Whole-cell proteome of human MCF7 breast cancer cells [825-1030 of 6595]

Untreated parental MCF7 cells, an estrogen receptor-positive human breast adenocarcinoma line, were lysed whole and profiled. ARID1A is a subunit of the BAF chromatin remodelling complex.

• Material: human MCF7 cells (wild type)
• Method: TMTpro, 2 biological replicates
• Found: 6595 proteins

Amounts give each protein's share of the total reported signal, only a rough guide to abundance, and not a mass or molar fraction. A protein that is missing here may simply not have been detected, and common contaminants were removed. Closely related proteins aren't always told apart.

gene	accession	protein	share (%)
EIF3C	Q99613	Eukaryotic translation initiation factor 3 subunit C	0.03
NUP214	P35658	Nuclear pore complex protein Nup214	0.03
TBCE	Q15813	Tubulin-specific chaperone E	0.03
FKBP5	Q13451	Peptidyl-prolyl cis-trans isomerase FKBP5	0.03
CSK	P41240	Tyrosine-protein kinase CSK	0.03
RPAP3	Q9H6T3	RNA polymerase II-associated protein 3	0.03
ATXN10	Q9UBB4	Ataxin-10	0.03
POLR2B	P30876	DNA-directed RNA polymerase II subunit RPB2	0.03
ARID2	Q68CP9	AT-rich interactive domain-containing protein 2	0.03
RPL18A	Q02543	Large ribosomal subunit protein eL20	0.03
THOC3	Q96J01	THO complex subunit 3	0.03
PABPC4	Q13310	Polyadenylate-binding protein 4	0.03
RPS23	P62266	Small ribosomal subunit protein uS12	0.03
HERC4	Q5GLZ8	Probable E3 ubiquitin-protein ligase HERC4	0.03
UBE2N	P61088	Ubiquitin-conjugating enzyme E2 N	0.03
ZNF638	Q14966	Zinc finger protein 638	0.03
SKIC3	Q6PGP7	Superkiller complex protein 3	0.03
GRB2	P62993	Growth factor receptor-bound protein 2	0.03
IPO9	Q96P70	Importin-9	0.03
RPL35A	P18077	Large ribosomal subunit protein eL33	0.03
FAHD1	Q6P587	Oxaloacetate tautomerase FAHD1, mitochondrial	0.03
WDHD1	O75717	WD repeat and HMG-box DNA-binding protein 1	0.03
PAPSS1	O43252	Bifunctional 3'-phosphoadenosine 5'-phosphosulfate synthase 1	0.029
CRABP1	P29762	Cellular retinoic acid-binding protein 1	0.029
THUMPD1	Q9NXG2	THUMP domain-containing protein 1	0.029
NIPBL	Q6KC79	Nipped-B-like protein	0.029
RPL9	P32969	Large ribosomal subunit protein uL6	0.029
CCDC47	Q96A33	PAT complex subunit CCDC47	0.029
KHDRBS1	Q07666	KH domain-containing, RNA-binding, signal transduction-associated protein 1	0.029
ECH1	Q13011	Delta(3,5)-Delta(2,4)-dienoyl-CoA isomerase, mitochondrial	0.029
PUS1	Q9Y606	Pseudouridylate synthase 1 homolog	0.029
HMOX2	P30519	Heme oxygenase 2	0.029
RAB3GAP1	Q15042	Rab3 GTPase-activating protein catalytic subunit	0.029
TPD52L2	O43399	Tumor protein D54	0.029
TXNDC5	Q8NBS9	Thioredoxin domain-containing protein 5	0.029
DDX24	Q9GZR7	ATP-dependent RNA helicase DDX24	0.029
INPPL1	O15357	Phosphatidylinositol 3,4,5-trisphosphate 5-phosphatase 2	0.029
DHX30	Q7L2E3	ATP-dependent RNA helicase DHX30	0.029
CHD1L	Q86WJ1	Chromodomain-helicase-DNA-binding protein 1-like	0.029
ABCB6	Q9NP58	ATP-binding cassette sub-family B member 6	0.029
PPP3R1	P63098	Calcineurin subunit B type 1	0.029
TOMM70	O94826	Mitochondrial import receptor subunit TOM70	0.029
SKP1	P63208	S-phase kinase-associated protein 1	0.029
SEC24D	O94855	Protein transport protein Sec24D	0.029
BAG3	O95817	BAG family molecular chaperone regulator 3	0.029
DEK	P35659	Protein DEK	0.029
NDUFA5	Q16718	NADH dehydrogenase [ubiquinone] 1 alpha subcomplex subunit 5	0.029
SBDS	Q9Y3A5	Ribosome maturation protein SBDS	0.029
ROCK1	Q13464	Rho-associated protein kinase 1	0.029
PBRM1	Q86U86	Protein polybromo-1	0.029
CUL4B	Q13620	Cullin-4B	0.029
SRSF9	Q13242	Serine/arginine-rich splicing factor 9	0.029
ARPC4	P59998	Actin-related protein 2/3 complex subunit 4	0.029
TBCD	Q9BTW9	Tubulin-specific chaperone D	0.029
GLO1	Q04760	Lactoylglutathione lyase	0.029
PAK2	Q13177	Serine/threonine-protein kinase PAK 2	0.029
RPL21	P46778	Large ribosomal subunit protein eL21	0.029
SLC27A4	Q6P1M0	Long-chain fatty acid transport protein 4	0.029
ITGAV	P06756	Integrin alpha-V	0.029
ATP6V1A	P38606	V-type proton ATPase catalytic subunit A	0.028
AACS	Q86V21	Acetoacetyl-CoA synthetase	0.028
PPP5C	P53041	Serine/threonine-protein phosphatase 5	0.028
NDUFS3	O75489	NADH dehydrogenase [ubiquinone] iron-sulfur protein 3, mitochondrial	0.028
QARS1	P47897	Glutamine--tRNA ligase	0.028
SPR	P35270	Sepiapterin reductase	0.028
GBE1	Q04446	1,4-alpha-glucan-branching enzyme	0.028
CDC5L	Q99459	Cell division cycle 5-like protein	0.028
SQOR	Q9Y6N5	Sulfide:quinone oxidoreductase, mitochondrial	0.028
GOLGA5	Q8TBA6	Golgin subfamily A member 5	0.028
SH3BGRL	O75368	Adapter SH3BGRL	0.028
PICALM	Q13492	Phosphatidylinositol-binding clathrin assembly protein	0.028
EIF3E	P60228	Eukaryotic translation initiation factor 3 subunit E	0.028
DCTN2	Q13561	Dynactin subunit 2	0.028
ACAT1	P24752	Acetyl-CoA acetyltransferase, mitochondrial	0.028
NAP1L4	Q99733	Nucleosome assembly protein 1-like 4	0.028
PI4KA	P42356	Phosphatidylinositol 4-kinase alpha	0.028
POLR1A	O95602	DNA-directed RNA polymerase I subunit RPA1	0.028
DRG1	Q9Y295	Developmentally-regulated GTP-binding protein 1	0.028
SLC25A11	Q02978	Mitochondrial 2-oxoglutarate/malate carrier protein	0.028
NME1	P15531	Nucleoside diphosphate kinase A	0.028
SART1	O43290	U4/U6.U5 tri-snRNP-associated protein 1	0.028
EIF3D	O15371	Eukaryotic translation initiation factor 3 subunit D	0.028
ELAC2	Q9BQ52	Zinc phosphodiesterase ELAC protein 2	0.028
DPM1	O60762	Dolichol-phosphate mannosyltransferase subunit 1	0.028
AP2M1	Q96CW1	AP-2 complex subunit mu	0.028
TRNT1	Q96Q11	CCA tRNA nucleotidyltransferase 1, mitochondrial	0.028
NOP58	Q9Y2X3	Nucleolar protein 58	0.028
EIF2S3	P41091	Eukaryotic translation initiation factor 2 subunit 3	0.028
BIRC6	Q9NR09	Dual E2 ubiquitin-conjugating enzyme/E3 ubiquitin-protein ligase BIRC6	0.028
CTNND1	O60716	Catenin delta-1	0.028
APEX1	P27695	DNA repair nuclease/redox regulator APEX1	0.028
RNH1	P13489	Ribonuclease inhibitor	0.028
ZMYM2	Q9UBW7	Zinc finger MYM-type protein 2	0.027
RAP1GDS1	P52306	Rap1 GTPase-GDP dissociation stimulator 1	0.027
STUB1	Q9UNE7	E3 ubiquitin-protein ligase CHIP	0.027
SPAG9	O60271	C-Jun-amino-terminal kinase-interacting protein 4	0.027
HMGB3	O15347	High mobility group protein B3	0.027
BPNT1	O95861	3'(2'),5'-bisphosphate nucleotidase 1	0.027
PFKM	P08237	ATP-dependent 6-phosphofructokinase, muscle type	0.027
DIDO1	Q9BTC0	Death-inducer obliterator 1	0.027
PSMA3	P25788	Proteasome subunit alpha type-3	0.027
WDR11	Q9BZH6	WD repeat-containing protein 11	0.027
DRG2	P55039	Developmentally-regulated GTP-binding protein 2	0.027
SMS	P52788	Spermine synthase	0.027
ABCD3	P28288	ATP-binding cassette sub-family D member 3	0.027
CNPY2	Q9Y2B0	Protein canopy homolog 2	0.027
EXOSC10	Q01780	Exosome complex component 10	0.027
GRPEL1	Q9HAV7	GrpE protein homolog 1, mitochondrial	0.027
MAIP1	Q8WWC4	m-AAA protease-interacting protein 1, mitochondrial	0.027
AK3	Q9UIJ7	GTP:AMP phosphotransferase AK3, mitochondrial	0.027
ANP32B	Q92688	Acidic leucine-rich nuclear phosphoprotein 32 family member B	0.027
NAA25	Q14CX7	N-alpha-acetyltransferase 25, NatB auxiliary subunit	0.027
SNX2	O60749	Sorting nexin-2	0.027
TXLNA	P40222	Alpha-taxilin	0.027
DHX38	Q92620	Pre-mRNA-splicing factor ATP-dependent RNA helicase PRP16	0.027
SLIRP	Q9GZT3	SRA stem-loop-interacting RNA-binding protein, mitochondrial	0.027
ATP5IF1	Q9UII2	ATPase inhibitor, mitochondrial	0.027
PGLS	O95336	6-phosphogluconolactonase	0.027
PCBP2	Q15366	Poly(rC)-binding protein 2	0.027
SORD	Q00796	Sorbitol dehydrogenase	0.027
LUC7L3	O95232	Luc7-like protein 3	0.027
ACTR2	P61160	Actin-related protein 2	0.027
METAP2	P50579	Methionine aminopeptidase 2	0.027
RPP30	P78346	Ribonuclease P protein subunit p30	0.027
LRRC40	Q9H9A6	Leucine-rich repeat-containing protein 40	0.027
CBX3	Q13185	Chromobox protein homolog 3	0.027
RPS12	P25398	Small ribosomal subunit protein eS12	0.027
CUL2	Q13617	Cullin-2	0.027
PDXDC1	Q6P996	Pyridoxal-dependent decarboxylase domain-containing protein 1	0.027
SEC23IP	Q9Y6Y8	SEC23-interacting protein	0.027
PNN	Q9H307	Pinin	0.026
NUP88	Q99567	Nuclear pore complex protein Nup88	0.026
EXOC8	Q8IYI6	Exocyst complex component 8	0.026
RPL30	P62888	Large ribosomal subunit protein eL30	0.026
RAE1	P78406	mRNA export factor RAE1	0.026
MRE11	P49959	Double-strand break repair protein MRE11	0.026
KIFBP	Q96EK5	KIF-binding protein	0.026
HMBS	P08397	Porphobilinogen deaminase	0.026
TRIM24	O15164	Transcription intermediary factor 1-alpha	0.026
OGA	O60502	Protein O-GlcNAcase	0.026
HPRT1	P00492	Hypoxanthine-guanine phosphoribosyltransferase	0.026
PGP	A6NDG6	Glycerol-3-phosphate phosphatase	0.026
HMGN2	P05204	Non-histone chromosomal protein HMG-17	0.026
EHD1	Q9H4M9	EH domain-containing protein 1	0.026
RABGGTA	Q92696	Geranylgeranyl transferase type-2 subunit alpha	0.026
MAGOH	P61326	Protein mago nashi homolog	0.026
WDR3	Q9UNX4	WD repeat-containing protein 3	0.026
PRMT3	O60678	Protein arginine N-methyltransferase 3	0.026
SRRM1	Q8IYB3	Serine/arginine repetitive matrix protein 1	0.026
USP39	Q53GS9	Ubiquitin carboxyl-terminal hydrolase 39	0.026
NDUFS2	O75306	NADH dehydrogenase [ubiquinone] iron-sulfur protein 2, mitochondrial	0.026
GLYR1	Q49A26	Cytokine-like nuclear factor N-PAC	0.026
EIF3H	O15372	Eukaryotic translation initiation factor 3 subunit H	0.026
POLD1	P28340	DNA polymerase delta catalytic subunit	0.026
PSME3	P61289	Proteasome activator complex subunit 3	0.026
SBNO1	A3KN83	Protein strawberry notch homolog 1	0.026
PKP3	Q9Y446	Plakophilin-3	0.026
ACAD9	Q9H845	Complex I assembly factor ACAD9, mitochondrial	0.026
KIF4A	O95239	Chromosome-associated kinesin KIF4A	0.026
ZW10	O43264	Centromere/kinetochore protein zw10 homolog	0.026
PMM2	O15305	Phosphomannomutase 2	0.026
IVD	P26440	Isovaleryl-CoA dehydrogenase, mitochondrial	0.026
IK	Q13123	Protein Red	0.026
CPSF2	Q9P2I0	Cleavage and polyadenylation specificity factor subunit 2	0.026
ACAT2	Q9BWD1	Acetyl-CoA acetyltransferase, cytosolic	0.026
JPT2	Q9H910	Jupiter microtubule associated homolog 2	0.026
NT5C3A	Q9H0P0	Cytosolic 5'-nucleotidase 3A	0.026
FEN1	P39748	Flap endonuclease 1	0.026
PFDN6	O15212	Prefoldin subunit 6	0.026
ASMTL	O95671	Probable bifunctional dTTP/UTP pyrophosphatase/methyltransferase protein	0.026
PAF1	Q8N7H5	RNA polymerase II-associated factor 1 homolog	0.026
PIR	O00625	Pirin	0.026
MCCC1	Q96RQ3	Methylcrotonoyl-CoA carboxylase subunit alpha, mitochondrial	0.026
SMARCA4	P51532	SWI/SNF-related matrix-associated actin-dependent regulator of chromatin subfamily A member 4	0.026
SKIC8	Q9GZS3	Superkiller complex protein 8	0.026
H1-2	P16403	Histone H1.2	0.026
PTPN11	Q06124	Tyrosine-protein phosphatase non-receptor type 11	0.026
ADNP	Q9H2P0	Activity-dependent neuroprotector homeobox protein	0.026
EIF4A3	P38919	Eukaryotic initiation factor 4A-III	0.026
SEPTIN7	Q16181	Septin-7	0.026
TFG	Q92734	Protein TFG	0.026
RBMX	P38159	RNA-binding motif protein, X chromosome	0.026
ARL3	P36405	ADP-ribosylation factor-like protein 3	0.026
STRBP	Q96SI9	Spermatid perinuclear RNA-binding protein	0.026
NUP153	P49790	Nuclear pore complex protein Nup153	0.025
HNRNPAB	Q99729	Heterogeneous nuclear ribonucleoprotein A/B	0.025
MED23	Q9ULK4	Mediator of RNA polymerase II transcription subunit 23	0.025
PSMB3	P49720	Proteasome subunit beta type-3	0.025
NBAS	A2RRP1	NBAS subunit of NRZ tethering complex	0.025
USP8	P40818	Ubiquitin carboxyl-terminal hydrolase 8	0.025
STXBP3	O00186	Syntaxin-binding protein 3	0.025
EIF3G	O75821	Eukaryotic translation initiation factor 3 subunit G	0.025
TUBA4A	P68366	Tubulin alpha-4A chain	0.025
HSD17B12	Q53GQ0	Very-long-chain 3-oxoacyl-CoA reductase	0.025
ALDH3A2	P51648	Aldehyde dehydrogenase family 3 member A2	0.025
SLC25A5	P05141	ADP/ATP translocase 2	0.025
MRPL12	P52815	Large ribosomal subunit protein bL12m	0.025
MRPL49	Q13405	Large ribosomal subunit protein mL49	0.025
ATP1B1	P05026	Sodium/potassium-transporting ATPase subunit beta-1	0.025
SH3GLB2	Q9NR46	Endophilin-B2	0.025
DIS3	Q9Y2L1	Exosome complex exonuclease RRP44	0.025
WDR75	Q8IWA0	WD repeat-containing protein 75	0.025
METTL13	Q8N6R0	eEF1A lysine and N-terminal methyltransferase	0.025
EPHX1	P07099	Epoxide hydrolase 1	0.025
RPS15A	P62244	Small ribosomal subunit protein uS8	0.025
CGN	Q9P2M7	Cingulin	0.025